# CPR4 (Peptidyl-prolyl cis-trans isomerase CPR4), Saccharomyces cerevisiae

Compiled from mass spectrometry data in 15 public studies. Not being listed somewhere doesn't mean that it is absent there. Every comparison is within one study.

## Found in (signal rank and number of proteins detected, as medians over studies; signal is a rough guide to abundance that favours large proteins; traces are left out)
- cultured cells [rank 2200 of 3500 (8 studies, middle half 1200 to 2600)]

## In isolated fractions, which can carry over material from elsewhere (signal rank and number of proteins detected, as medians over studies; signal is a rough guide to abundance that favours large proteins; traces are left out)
- cultured cells, ER membranes, Elo3 immunoisolation [rank 490 of 2100 (1 study)]
- cultured cells, ER membranes, Rtn1 immunoisolation [rank 540 of 2300 (1 study)]

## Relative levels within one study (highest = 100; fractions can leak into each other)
- fractions of cultured cells: ER membranes, Rtn1 immunoisolation 100, carbonate-washed membranes 23, crude membranes 11, whole 8

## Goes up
- wild-type Saccharomyces cerevisiae cells grown in SCD medium | tunicamycin (4 h) vs untreated | 20-fold (n=4)
- wild-type Saccharomyces cerevisiae cells grown in SCD medium | tunicamycin (2 h) vs untreated | 7.2-fold (n=4)
- wild-type Saccharomyces cerevisiae cells grown in SCD medium | rpn4 deletion vs wild type, both untreated | 7.4-fold (n=4)
- wild-type Saccharomyces cerevisiae cells grown in SCD medium | tunicamycin (4 h) vs untreated, in rpn4 deletion cells | 2.4-fold (n=4)
- whole-cell homogenate of Saccharomyces cerevisiae (strain SSY122) cells grown in SCD medium | 8 mM DTT (2 h) vs untreated | quantified only in DTT (n=3)
- whole-cell homogenate of Saccharomyces cerevisiae (strain SSY122) cells grown in SCD medium | 2 ug/ml tunicamycin (3 h) vs untreated | quantified only in tunicamycin (n=3)

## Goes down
- Saccharomyces cerevisiae cells grown in synthetic complete glucose medium | ups1Δ vs wild type | 1.7-fold (n=4)
- Saccharomyces cerevisiae BY4741 cells | 2 h glycerol at 37°C vs glucose, wild type | quantified only in WT glucose (n=4)
- clarified lysate of Saccharomyces cerevisiae BY4742 cells from log-phase culture | desiccated and rehydrated soluble fraction vs total lysate | 1.6-fold (n=3)

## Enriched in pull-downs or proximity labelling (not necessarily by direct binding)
- GFP-trap pull-downs from Saccharomyces cerevisiae W303 cells | Mcm4-GFP pull-down vs untagged control, both untreated | 2.1-fold (n=4)

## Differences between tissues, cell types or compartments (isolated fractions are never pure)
- Saccharomyces cerevisiae cells expressing Elo3 bait grown in SCD complete medium | Elo3-isolated ER membranes vs whole cell lysate | 15-fold higher (n=3)
- Saccharomyces cerevisiae cells expressing Rtn1 bait grown in SCD complete medium | Rtn1-isolated ER membranes vs whole cell lysate | 13-fold higher (n=3)